Ile-Thr

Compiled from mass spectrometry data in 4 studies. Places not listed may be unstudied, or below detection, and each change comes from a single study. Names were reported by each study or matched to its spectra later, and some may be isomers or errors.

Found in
  cultured cells (Eggerthella lenta) [1 study]
  cultured cells (Fusobacterium nucleatum) [1 study]
  feces (Homo sapiens) [1 study]
  feces (microbial community with Homo sapiens) [1 study]

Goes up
  cultured bloodstream-form Trypanosoma brucei brucei strain 427 cells; MIPS15 (1 µM, 5 h) vs DMSO: quantified only in MIPS15 (n=4)
  feces of infants and young children; age 2 months vs birth: 3.3-fold (n=40)
  feces of infants and young children; age 6 months vs birth: 2.7-fold (n=40)

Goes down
  anaerobic liquid cultures of Eggerthella lenta (cells and medium); 48 h vs 6 h of growth in BHI-R medium: 2.1-fold (n=3)
  anaerobic liquid cultures of Eggerthella lenta (cells and medium); 48 h vs 6 h of growth in CHG-R medium: 2.8-fold (n=3)
  anaerobic liquid cultures of Eggerthella lenta (cells and medium); 48 h vs 6 h of growth in Mega-R medium: 1.8-fold (n=3)